== Protein content of human PANC-1 pancreatic cancer cells after 2 h of DMSO vehicle [1-391 of 7831] ==

PANC-1 is a widely used human pancreatic ductal adenocarcinoma cell line. These cells received only the DMSO solvent for 2 hours and serve as the untreated reference in a study of the anticancer compound PRLX-93936. Whole cells were lysed in urea, digested with trypsin and measured by label-free data-independent mass spectrometry.

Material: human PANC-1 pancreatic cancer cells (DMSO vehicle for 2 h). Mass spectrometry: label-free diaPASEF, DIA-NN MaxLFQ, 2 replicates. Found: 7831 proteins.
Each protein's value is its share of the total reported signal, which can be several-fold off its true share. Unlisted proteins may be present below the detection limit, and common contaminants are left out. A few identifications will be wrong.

rank	gene_name	accession	protein	abundance (%)
1	ACTB	P60709	Actin, cytoplasmic 1	0.79
2	VIM	P08670	Vimentin	0.62
3	EEF1A1	P68104	Elongation factor 1-alpha 1	0.6
4	H2AZ1	P0C0S5	Histone H2A.Z	0.6
5	PPIA	P62937	Peptidyl-prolyl cis-trans isomerase A	0.56
6	KRT8	P05787	Keratin, type II cytoskeletal 8	0.5
7	HSPE1	P61604	10 kDa heat shock protein, mitochondrial	0.5
8	KRT18	P05783	Keratin, type I cytoskeletal 18	0.49
9	HSPA8	P11142	Heat shock cognate 71 kDa protein	0.43
10	GAPDH	P04406	Glyceraldehyde-3-phosphate dehydrogenase	0.42
11	ANXA2	P07355	Annexin A2	0.4
12	H3C1	P68431	Histone H3.1	0.4
13	CFL1	P23528	Cofilin-1	0.39
14	H2BC14	Q99879	Histone H2B type 1-M	0.38
15	NPM1	P06748	Nucleophosmin	0.37
16	H4C1	P62805	Histone H4	0.37
17	ENO1	P06733	Alpha-enolase	0.37
18	TMSB4X	P62328	Thymosin beta-4	0.36
19	LGALS1	P09382	Galectin-1	0.36
20	TUBB3	Q13509	Tubulin beta-3 chain	0.35
21	KRT19	P08727	Keratin, type I cytoskeletal 19	0.35
22	HSP90AB1	P08238	Heat shock protein HSP 90-beta	0.34
23	H2AC20	Q16777	Histone H2A type 2-C	0.33
24	PKM	P14618	Pyruvate kinase PKM	0.31
25	MSN	P26038	Moesin	0.3
26	NME2	P22392	Nucleoside diphosphate kinase B	0.29
27	H1-4	P10412	Histone H1.4	0.29
28	PFN1	P07737	Profilin-1	0.28
29	ACTN4	O43707	Alpha-actinin-4	0.28
30	TUBB	P07437	Tubulin beta chain	0.28
31	PRDX1	Q06830	Peroxiredoxin-1	0.27
32	RPL22	P35268	Large ribosomal subunit protein eL22	0.27
33	EEF1B2	P24534	Elongation factor 1-beta	0.27
34	NCL	P19338	Nucleolin	0.27
35	HSPD1	P10809	60 kDa heat shock protein, mitochondrial	0.26
36	HNRNPA2B1	P22626	Heterogeneous nuclear ribonucleoproteins A2/B1	0.26
37	RAN	P62826	GTP-binding nuclear protein Ran	0.26
38	RPS8	P62241	Small ribosomal subunit protein eS8	0.26
39	TUBA1C	Q9BQE3	Tubulin alpha-1C chain	0.26
40	MIF	P14174	Macrophage migration inhibitory factor	0.26
41	ALDOA	P04075	Fructose-bisphosphate aldolase A	0.25
42	RPS25	P62851	Small ribosomal subunit protein eS25	0.25
43	H1-5	P16401	Histone H1.5	0.25
44	LDHA	P00338	L-lactate dehydrogenase A chain	0.24
45	RPS18	P62269	Small ribosomal subunit protein uS13	0.24
46	YWHAZ	P63104	14-3-3 protein zeta/delta	0.24
47	RPS16	P62249	Small ribosomal subunit protein uS9	0.24
48	RPLP2	P05387	Large ribosomal subunit protein P2	0.24
49	ACTG1	P63261	Actin, cytoplasmic 2	0.23
50	MYL6	P60660	Myosin light polypeptide 6	0.23
51	TMSB10	P63313	Thymosin beta-10	0.23
52	EEF1D	P29692	Elongation factor 1-delta	0.23
53	PTMA	P06454	Prothymosin alpha	0.23
54	AHNAK	Q09666	Neuroblast differentiation-associated protein AHNAK	0.22
55	HNRNPC	P07910	Heterogeneous nuclear ribonucleoproteins C1/C2	0.22
56	PSAP	P07602	Prosaposin	0.22
57	EEF2	P13639	Elongation factor 2	0.21
58	S100A6	P06703	Protein S100-A6	0.21
59	TPM3	P06753	Tropomyosin alpha-3 chain	0.21
60	HSPA9	P38646	Stress-70 protein, mitochondrial	0.2
61	PGK1	P00558	Phosphoglycerate kinase 1	0.2
62	HSPA5	P11021	Endoplasmic reticulum chaperone BiP	0.2
63	RPS10	P46783	Small ribosomal subunit protein eS10	0.2
64	RPL6	Q02878	Large ribosomal subunit protein eL6	0.2
65	MDH2	P40926	Malate dehydrogenase, mitochondrial	0.2
66	HSPB1	P04792	Heat shock protein beta-1	0.2
67	PDIA3	P30101	Protein disulfide-isomerase A3	0.19
68	RPL35	P42766	Large ribosomal subunit protein uL29	0.19
69	CD44	P16070	CD44 antigen	0.19
70	PTGES3	Q15185	Prostaglandin E synthase 3	0.19
71	TUBB6	Q9BUF5	Tubulin beta-6 chain	0.19
72	HNRNPA1	P09651	Heterogeneous nuclear ribonucleoprotein A1	0.18
73	H2BC20P	Q6DN03	Putative histone H2B type 2-C	0.18
74	RPL27A	P46776	Large ribosomal subunit protein uL15	0.18
75	EIF4A1	P60842	Eukaryotic initiation factor 4A-I	0.18
76	VCL	P18206	Vinculin	0.18
77	RPL23A	P62750	Large ribosomal subunit protein uL23	0.18
78	RPL31	P62899	Large ribosomal subunit protein eL31	0.18
79	RPLP1	P05386	Large ribosomal subunit protein P1	0.17
80	RPL10A	P62906	Large ribosomal subunit protein uL1	0.17
81	LDHB	P07195	L-lactate dehydrogenase B chain	0.17
82	SRSF3	P84103	Serine/arginine-rich splicing factor 3	0.17
83	PGAM1	P18669	Phosphoglycerate mutase 1	0.17
84	TPI1	P60174	Triosephosphate isomerase	0.17
85	HNRNPU	Q00839	Heterogeneous nuclear ribonucleoprotein U	0.17
86	ATP5F1B	P06576	ATP synthase F(1) complex subunit beta, mitochondrial	0.16
87	S100A10	P60903	Protein S100-A10	0.16
88	RPS4X	P62701	Small ribosomal subunit protein eS4, X isoform	0.16
89	RAB1B	Q9H0U4	Ras-related protein Rab-1B	0.16
90	RPL13	P26373	Large ribosomal subunit protein eL13	0.16
91	TIMM50	Q3ZCQ8	Mitochondrial import inner membrane translocase subunit TIM50	0.16
92	LMNA	P02545	Prelamin-A/C	0.16
93	ACTBL2	Q562R1	Beta-actin-like protein 2	0.16
94	HNRNPK	P61978	Heterogeneous nuclear ribonucleoprotein K	0.16
95	TAGLN2	P37802	Transgelin-2	0.16
96	ACTG2	P63267	Actin, gamma-enteric smooth muscle	0.16
97	NAP1L4	Q99733	Nucleosome assembly protein 1-like 4	0.16
98	HNRNPD	Q14103	Heterogeneous nuclear ribonucleoprotein D0	0.16
99	DSTN	P60981	Destrin	0.15
100	RBM3	P98179	RNA-binding protein 3	0.15
101	CLTC	Q00610	Clathrin heavy chain 1	0.15
102	HSPA1A	P0DMV8	Heat shock 70 kDa protein 1A	0.15
103	RPL7	P18124	Large ribosomal subunit protein uL30	0.15
104	RPL4	P36578	Large ribosomal subunit protein uL4	0.15
105	RPS3A	P61247	Small ribosomal subunit protein eS1	0.15
106	TUBB4B	P68371	Tubulin beta-4B chain	0.15
107	RPL7A	P62424	Large ribosomal subunit protein eL8	0.15
108	HSP90AA1	P07900	Heat shock protein HSP 90-alpha	0.15
109	SRSF6	Q13247	Serine/arginine-rich splicing factor 6	0.15
110	SUMO2	P61956	Small ubiquitin-related modifier 2	0.15
111	RPS2	P15880	Small ribosomal subunit protein uS5	0.15
112	TUBA4A	P68366	Tubulin alpha-4A chain	0.14
113	CLIC1	O00299	Chloride intracellular channel protein 1	0.14
114	EEF1G	P26641	Elongation factor 1-gamma	0.14
115	YBX1	P67809	Y-box-binding protein 1	0.14
116	RPS9	P46781	Small ribosomal subunit protein uS4	0.14
117	HMGB1	P09429	High mobility group protein B1	0.14
118	RPSA	P08865	Small ribosomal subunit protein uS2	0.14
119	RPS14	P62263	Small ribosomal subunit protein uS11	0.14
120	FAU	P62861	Ubiquitin-like FUBI-ribosomal protein eS30 fusion protein	0.14
121	CTSD	P07339	Cathepsin D	0.14
122	RPL3	P39023	Large ribosomal subunit protein uL3	0.14
123	STMN1	P16949	Stathmin	0.14
124	TAF15	Q92804	TATA-binding protein-associated factor 2N	0.14
125	NAP1L1	P55209	Nucleosome assembly protein 1-like 1	0.14
126	ATP5F1A	P25705	ATP synthase F(1) complex subunit alpha, mitochondrial	0.14
127	VDAC1	P21796	Non-selective voltage-gated ion channel VDAC1	0.14
128	FLNA	P21333	Filamin-A	0.14
129	RPL23	P62829	Large ribosomal subunit protein uL14	0.14
130	TKT	P29401	Transketolase	0.13
131	RPL12	P30050	Large ribosomal subunit protein uL11	0.13
132	HNRNPAB	Q99729	Heterogeneous nuclear ribonucleoprotein A/B	0.13
133	TXN	P10599	Thioredoxin	0.13
134	RPL24	P83731	Large ribosomal subunit protein eL24	0.13
135	YWHAE	P62258	14-3-3 protein epsilon	0.13
136	XRCC5	P13010	X-ray repair cross-complementing protein 5	0.13
137	GSTP1	P09211	Glutathione S-transferase P	0.13
138	RPS21	P63220	Small ribosomal subunit protein eS21	0.13
139	STIP1	P31948	Stress-induced-phosphoprotein 1	0.13
140	RPL27	P61353	Large ribosomal subunit protein eL27	0.13
141	RPS29	P62273	Small ribosomal subunit protein uS14	0.13
142	RPS19	P39019	Small ribosomal subunit protein eS19	0.13
143	FBL	P22087	rRNA 2'-O-methyltransferase fibrillarin	0.13
144	YWHAG	P61981	14-3-3 protein gamma	0.13
145	VDAC2	P45880	Non-selective voltage-gated ion channel VDAC2	0.13
146	RPL15	P61313	Large ribosomal subunit protein eL15	0.13
147	YWHAQ	P27348	14-3-3 protein theta	0.13
148	RPL13A	P40429	Large ribosomal subunit protein uL13	0.13
149	PPIB	P23284	Peptidyl-prolyl cis-trans isomerase B	0.12
150	RPL21	P46778	Large ribosomal subunit protein eL21	0.12
151	RPS13	P62277	Small ribosomal subunit protein uS15	0.12
152	CALR	P27797	Calreticulin	0.12
153	P4HB	P07237	Protein disulfide-isomerase	0.12
154	FSCN1	Q16658	Fascin	0.12
155	RPS3	P23396	Small ribosomal subunit protein uS3	0.12
156	HNRNPM	P52272	Heterogeneous nuclear ribonucleoprotein M	0.12
157	RPL35A	P18077	Large ribosomal subunit protein eL33	0.12
158	GPI	P06744	Glucose-6-phosphate isomerase	0.12
159	RPS6	P62753	Small ribosomal subunit protein eS6	0.12
160	MYH9	P35579	Myosin-9	0.12
161	HSP90B1	P14625	Endoplasmin	0.12
162	RPL30	P62888	Large ribosomal subunit protein eL30	0.12
163	RPL17	P18621	Large ribosomal subunit protein uL22	0.12
164	RPL26	P61254	Large ribosomal subunit protein uL24	0.12
165	VCP	P55072	Transitional endoplasmic reticulum ATPase	0.12
166	PARK7	Q99497	Parkinson disease protein 7	0.12
167	RPL14	P50914	Large ribosomal subunit protein eL14	0.12
168	RPS12	P25398	Small ribosomal subunit protein eS12	0.12
169	RPL32	P62910	Large ribosomal subunit protein eL32	0.11
170	C1QBP	Q07021	Complement component 1 Q subcomponent-binding protein, mitochondrial	0.11
171	HNRNPA3	P51991	Heterogeneous nuclear ribonucleoprotein A3	0.11
172	PRDX5	P30044	Peroxiredoxin-5, mitochondrial	0.11
173	PCBP2	Q15366	Poly(rC)-binding protein 2	0.11
174	RPL18	Q07020	Large ribosomal subunit protein eL18	0.11
175	RPL5	P46777	Large ribosomal subunit protein uL18	0.11
176	COX6B1	P14854	Cytochrome c oxidase subunit 6B1	0.11
177	SLC25A5	P05141	ADP/ATP translocase 2	0.11
178	RPL11	P62913	Large ribosomal subunit protein uL5	0.11
179	CRIP1	P50238	Cysteine-rich protein 1	0.11
180	LRRC59	Q96AG4	Leucine-rich repeat-containing protein 59	0.11
181	RPL9	P32969	Large ribosomal subunit protein uL6	0.11
182	RPS27	P42677	Small ribosomal subunit protein eS27	0.11
183	ECH1	Q13011	Delta(3,5)-Delta(2,4)-dienoyl-CoA isomerase, mitochondrial	0.11
184	RPL19	P84098	Large ribosomal subunit protein eL19	0.11
185	RPL34	P49207	Large ribosomal subunit protein eL34	0.11
186	TBCA	O75347	Tubulin-specific chaperone A	0.11
187	PCBP1	Q15365	Poly(rC)-binding protein 1	0.11
188	CD59	P13987	CD59 glycoprotein	0.11
189	EIF5A	P63241	Eukaryotic translation initiation factor 5A-1	0.11
190	CCT3	P49368	T-complex protein 1 subunit gamma	0.11
191	CCT6A	P40227	T-complex protein 1 subunit zeta	0.11
192	H2AC21	Q8IUE6	Histone H2A type 2-B	0.11
193	RPS20	P60866	Small ribosomal subunit protein uS10	0.11
194	RPS26	P62854	Small ribosomal subunit protein eS26	0.11
195	PRDX3	P30048	Thioredoxin-dependent peroxide reductase, mitochondrial	0.1
196	TTN	Q8WZ42	Titin	0.1
197	RPL10	P27635	Large ribosomal subunit protein uL16	0.1
198	NME1	P15531	Nucleoside diphosphate kinase A	0.1
199	RPL28	P46779	Large ribosomal subunit protein eL28	0.1
200	CCT2	P78371	T-complex protein 1 subunit beta	0.1
201	RPLP0	P05388	Large ribosomal subunit protein uL10	0.1
202	YWHAB	P31946	14-3-3 protein beta/alpha	0.1
203	PDIA4	P13667	Protein disulfide-isomerase A4	0.1
204	POTEF	A5A3E0	POTE ankyrin domain family member F	0.1
205	TPM1	P09493	Tropomyosin alpha-1 chain	0.1
206	PCNA	P12004	Proliferating cell nuclear antigen	0.1
207	RPS7	P62081	Small ribosomal subunit protein eS7	0.1
208	TUBB2A	Q13885	Tubulin beta-2A chain	0.099
209	FKBP1A	P62942	Peptidyl-prolyl cis-trans isomerase FKBP1A	0.098
210	CDC42	P60953	Cell division control protein 42 homolog	0.098
211	KPNB1	Q14974	Importin subunit beta-1	0.097
212	G6PD	P11413	Glucose-6-phosphate 1-dehydrogenase	0.097
213	PABPC1	P11940	Polyadenylate-binding protein 1	0.097
214	DDX39B	Q13838	Spliceosome RNA helicase DDX39B	0.097
215	HNRNPF	P52597	Heterogeneous nuclear ribonucleoprotein F	0.097
216	HNRNPDL	O14979	Heterogeneous nuclear ribonucleoprotein D-like	0.097
217	PDIA6	Q15084	Protein disulfide-isomerase A6	0.096
218	RPL38	P63173	Large ribosomal subunit protein eL38	0.096
219	SYNCRIP	O60506	Heterogeneous nuclear ribonucleoprotein Q	0.095
220	RPS11	P62280	Small ribosomal subunit protein uS17	0.095
221	DDX5	P17844	Probable ATP-dependent RNA helicase DDX5	0.095
222	SLC25A3	Q00325	Solute carrier family 25 member 3	0.095
223	SFPQ	P23246	Splicing factor, proline- and glutamine-rich	0.094
224	MYL12B	O14950	Myosin regulatory light chain 12B	0.094
225	ANXA5	P08758	Annexin A5	0.094
226	PDLIM1	O00151	PDZ and LIM domain protein 1	0.093
227	S100A11	P31949	Protein S100-A11	0.093
228	CAPZA1	P52907	F-actin-capping protein subunit alpha-1	0.093
229	TUFM	P49411	Elongation factor Tu, mitochondrial	0.093
230	MDH1	P40925	Malate dehydrogenase, cytoplasmic	0.092
231	TCP1	P17987	T-complex protein 1 subunit alpha	0.092
232	HNRNPH1	P31943	Heterogeneous nuclear ribonucleoprotein H	0.091
233	CTTN	Q14247	Src substrate cortactin	0.091
234	HNRNPL	P14866	Heterogeneous nuclear ribonucleoprotein L	0.091
235	IGF2BP3	O00425	Insulin-like growth factor 2 mRNA-binding protein 3	0.091
236	CAP1	Q01518	Adenylyl cyclase-associated protein 1	0.091
237	CCT7	Q99832	T-complex protein 1 subunit eta	0.09
238	AHCY	P23526	Adenosylhomocysteinase	0.09
239	PAFAH1B2	P68402	Platelet-activating factor acetylhydrolase IB subunit alpha2	0.09
240	GDI2	P50395	Rab GDP dissociation inhibitor beta	0.089
241	ANP32A	P39687	Acidic leucine-rich nuclear phosphoprotein 32 family member A	0.088
242	RPL29	P47914	Large ribosomal subunit protein eL29	0.088
243	RPS24	P62847	Small ribosomal subunit protein eS24	0.086
244	PTBP1	P26599	Polypyrimidine tract-binding protein 1	0.086
245	CCT8	P50990	T-complex protein 1 subunit theta	0.086
246	EIF4H	Q15056	Eukaryotic translation initiation factor 4H	0.085
247	RHOA	P61586	Transforming protein RhoA	0.085
248	PA2G4	Q9UQ80	Proliferation-associated protein 2G4	0.084
249	PLP2	Q04941	Proteolipid protein 2	0.084
250	RAB10	P61026	Ras-related protein Rab-10	0.084
251	PSMA5	P28066	Proteasome subunit alpha type-5	0.084
252	RPL8	P62917	Large ribosomal subunit protein uL2	0.083
253	TUBB2B	Q9BVA1	Tubulin beta-2B chain	0.083
254	RPS27A	P62979	Ubiquitin-ribosomal protein eS31 fusion protein	0.083
255	PLEC	Q15149	Plectin	0.082
256	RPS17	P08708	Small ribosomal subunit protein eS17	0.082
257	PRDX6	P30041	Peroxiredoxin-6	0.082
258	RPS15A	P62244	Small ribosomal subunit protein uS8	0.082
259	RPL36	Q9Y3U8	Large ribosomal subunit protein eL36	0.082
260	RNH1	P13489	Ribonuclease inhibitor	0.081
261	ATIC	P31939	Bifunctional purine biosynthesis protein ATIC	0.081
262	RPS23	P62266	Small ribosomal subunit protein uS12	0.081
263	HSPH1	Q92598	Heat shock protein 105 kDa	0.081
264	RACK1	P63244	Small ribosomal subunit protein RACK1	0.081
265	PFDN2	Q9UHV9	Prefoldin subunit 2	0.08
266	XRCC6	P12956	X-ray repair cross-complementing protein 6	0.08
267	H3-7	Q5TEC6	Histone H3-7	0.08
268	RPL18A	Q02543	Large ribosomal subunit protein eL20	0.08
269	EIF3C	Q99613	Eukaryotic translation initiation factor 3 subunit C	0.08
270	BSG	P35613	Basigin	0.08
271	EIF4G1	Q04637	Eukaryotic translation initiation factor 4 gamma 1	0.08
272	SOD1	P00441	Superoxide dismutase [Cu-Zn]	0.079
273	TRIM28	Q13263	Transcription intermediary factor 1-beta	0.079
274	EZR	P15311	Ezrin	0.078
275	SEPTIN7	Q16181	Septin-7	0.078
276	COTL1	Q14019	Coactosin-like protein	0.077
277	PSMA7	O14818	Proteasome subunit alpha type-7	0.077
278	LRPPRC	P42704	Leucine-rich PPR motif-containing protein, mitochondrial	0.077
279	FUS	P35637	RNA-binding protein FUS	0.077
280	RAB7A	P51149	Ras-related protein Rab-7a	0.077
281	RPS5	P46782	Small ribosomal subunit protein uS7	0.076
282	RAP1B	P61224	Ras-related protein Rap-1b	0.076
283	G3BP1	Q13283	Ras GTPase-activating protein-binding protein 1	0.076
284	PFN2	P35080	Profilin-2	0.075
285	HMGB3	O15347	High mobility group protein B3	0.075
286	PPA1	Q15181	Inorganic pyrophosphatase	0.075
287	NUDC	Q9Y266	Nuclear migration protein nudC	0.075
288	SNRPD2	P62316	Small nuclear ribonucleoprotein Sm D2	0.075
289	TALDO1	P37837	Transaldolase	0.075
290	GLO1	Q04760	Lactoylglutathione lyase	0.075
291	ALYREF	Q86V81	THO complex subunit 4	0.075
292	PRPS1	P60891	Ribose-phosphate pyrophosphokinase 1	0.074
293	ATP5PD	O75947	ATP synthase peripheral stalk subunit d, mitochondrial	0.074
294	FUBP1	Q96AE4	Far upstream element-binding protein 1	0.073
295	PDCD5	O14737	Programmed cell death protein 5	0.073
296	CBX3	Q13185	Chromobox protein homolog 3	0.073
297	LIMA1	Q9UHB6	LIM domain and actin-binding protein 1	0.073
298	PKLR	P30613	Pyruvate kinase PKLR	0.072
299	TPD52L2	O43399	Tumor protein D54	0.072
300	RAB11B	Q15907	Ras-related protein Rab-11B	0.072
301	RBMX	P38159	RNA-binding motif protein, X chromosome	0.072
302	PSMA1	P25786	Proteasome subunit alpha type-1	0.072
303	COX5A	P20674	Cytochrome c oxidase subunit 5A, mitochondrial	0.071
304	MTPN	P58546	Myotrophin	0.071
305	HINT1	P49773	Adenosine 5'-monophosphoramidase HINT1	0.071
306	CCT4	P50991	T-complex protein 1 subunit delta	0.071
307	FASN	P49327	Fatty acid synthase	0.071
308	NASP	P49321	Nuclear autoantigenic sperm protein	0.07
309	GANAB	Q14697	Neutral alpha-glucosidase AB	0.07
310	PRKCSH	P14314	Glucosidase 2 subunit beta	0.07
311	PLIN3	O60664	Perilipin-3	0.069
312	SRSF2	Q01130	Serine/arginine-rich splicing factor 2	0.068
313	EEF1A2	Q05639	Elongation factor 1-alpha 2	0.068
314	RUVBL1	Q9Y265	RuvB-like 1	0.068
315	SRP14	P37108	Signal recognition particle 14 kDa protein	0.067
316	SNRPD3	P62318	Small nuclear ribonucleoprotein Sm D3	0.067
317	SQOR	Q9Y6N5	Sulfide:quinone oxidoreductase, mitochondrial	0.067
318	CNDP2	Q96KP4	Cytosolic non-specific dipeptidase	0.067
319	RBBP7	Q16576	Histone-binding protein RBBP7	0.067
320	ECHS1	P30084	Enoyl-CoA hydratase, mitochondrial	0.066
321	OTUD5	Q96G74	OTU domain-containing protein 5	0.066
322	CTPS1	P17812	CTP synthase 1	0.066
323	CANX	P27824	Calnexin	0.065
324	CCT5	P48643	T-complex protein 1 subunit epsilon	0.065
325	EIF2S1	P05198	Eukaryotic translation initiation factor 2 subunit 1	0.065
326	ACAT1	P24752	Acetyl-CoA acetyltransferase, mitochondrial	0.065
327	PHPT1	Q9NRX4	14 kDa phosphohistidine phosphatase	0.065
328	CS	O75390	Citrate synthase, mitochondrial	0.064
329	RUVBL2	Q9Y230	RuvB-like 2	0.064
330	SSBP1	Q04837	Single-stranded DNA-binding protein, mitochondrial	0.064
331	UBA1	P22314	Ubiquitin-like modifier-activating enzyme 1	0.064
332	NACA	E9PAV3	Nascent polypeptide-associated complex subunit alpha, muscle-specific form	0.064
333	SNRPE	P62304	Small nuclear ribonucleoprotein E	0.064
334	FABP5	Q01469	Fatty acid-binding protein 5	0.064
335	PSMC4	P43686	26S proteasome regulatory subunit 6B	0.064
336	ITGB1	P05556	Integrin beta-1	0.064
337	SLIRP	Q9GZT3	SRA stem-loop-interacting RNA-binding protein, mitochondrial	0.064
338	TGM2	P21980	Protein-glutamine gamma-glutamyltransferase 2	0.064
339	IPO7	O95373	Importin-7	0.063
340	NONO	Q15233	Non-POU domain-containing octamer-binding protein	0.063
341	DDX21	Q9NR30	Nucleolar RNA helicase 2	0.063
342	TXNDC17	Q9BRA2	Thioredoxin domain-containing protein 17	0.063
343	BANF1	O75531	Barrier-to-autointegration factor	0.063
344	IMPDH2	P12268	Inosine-5'-monophosphate dehydrogenase 2	0.063
345	TFRC	P02786	Transferrin receptor protein 1	0.063
346	SND1	Q7KZF4	Staphylococcal nuclease domain-containing protein 1	0.063
347	FHL2	Q14192	Four and a half LIM domains protein 2	0.062
348	EIF4A3	P38919	Eukaryotic initiation factor 4A-III	0.062
349	RAC1	P63000	Ras-related C3 botulinum toxin substrate 1	0.062
350	SEPTIN2	Q15019	Septin-2	0.062
351	TUBB4A	P04350	Tubulin beta-4A chain	0.062
352	SKP1	P63208	S-phase kinase-associated protein 1	0.062
353	SNRPGP15	A8MWD9	Putative small nuclear ribonucleoprotein G-like protein 15	0.061
354	BASP1	P80723	Brain acid soluble protein 1	0.061
355	PYGB	P11216	Glycogen phosphorylase, brain form	0.061
356	TXNDC12	O95881	Thioredoxin domain-containing protein 12	0.061
357	PSMB1	P20618	Proteasome subunit beta type-1	0.06
358	BCAP31	P51572	B-cell receptor-associated protein 31	0.06
359	GSTO1	P78417	Glutathione S-transferase omega-1	0.06
360	CAVIN1	Q6NZI2	Caveolae-associated protein 1	0.06
361	EIF6	P56537	Eukaryotic translation initiation factor 6	0.06
362	SET	Q01105	Protein SET	0.06
363	NOLC1	Q14978	Nucleolar and coiled-body phosphoprotein 1	0.06
364	HADHA	P40939	Trifunctional enzyme subunit alpha, mitochondrial	0.059
365	SRM	P19623	Spermidine synthase	0.059
366	DYNLL1	P63167	Dynein light chain 1, cytoplasmic	0.059
367	TPM2	P07951	Tropomyosin beta chain	0.059
368	DDX17	Q92841	Probable ATP-dependent RNA helicase DDX17	0.059
369	PTMS	P20962	Parathymosin	0.059
370	HSPA4	P34932	Heat shock 70 kDa protein 4	0.058
371	SEPTIN9	Q9UHD8	Septin-9	0.058
372	MATR3	P43243	Matrin-3	0.058
373	EIF3K	Q9UBQ5	Eukaryotic translation initiation factor 3 subunit K	0.058
374	PSMA6	P60900	Proteasome subunit alpha type-6	0.058
375	COX4I1	P13073	Cytochrome c oxidase subunit 4 isoform 1, mitochondrial	0.058
376	U2AF1	Q01081	Splicing factor U2AF 35 kDa subunit	0.057
377	CAPRIN1	Q14444	Caprin-1	0.057
378	ST13	P50502	Hsc70-interacting protein	0.057
379	TPT1	P13693	Translationally-controlled tumor protein	0.057
380	HSP90AB4P	Q58FF6	Putative heat shock protein HSP 90-beta 4	0.057
381	UAP1	Q16222	UDP-N-acetylhexosamine pyrophosphorylase	0.057
382	TBCB	Q99426	Tubulin-folding cofactor B	0.057
383	RPS28	P62857	Small ribosomal subunit protein eS28	0.057
384	GRPEL1	Q9HAV7	GrpE protein homolog 1, mitochondrial	0.057
385	SERPINH1	P50454	Serpin H1	0.056
386	DHX9	Q08211	ATP-dependent RNA helicase A	0.056
387	SRSF7	Q16629	Serine/arginine-rich splicing factor 7	0.056
388	AK2	P54819	Adenylate kinase 2, mitochondrial	0.056
389	ILF3	Q12906	Interleukin enhancer-binding factor 3	0.056
390	CORO1C	Q9ULV4	Coronin-1C	0.056
391	GLUD1	P00367	Glutamate dehydrogenase 1, mitochondrial	0.056

Cytoskeletal proteins (actin, vimentin, cofilin, profilin), translation factors, glycolytic enzymes, histones and chaperones lead the list, as expected for a cultured cell line. PANC-1 carries both epithelial keratins (KRT8, KRT18, KRT19) and the mesenchymal marker vimentin near the top, consistent with its partly mesenchymal character.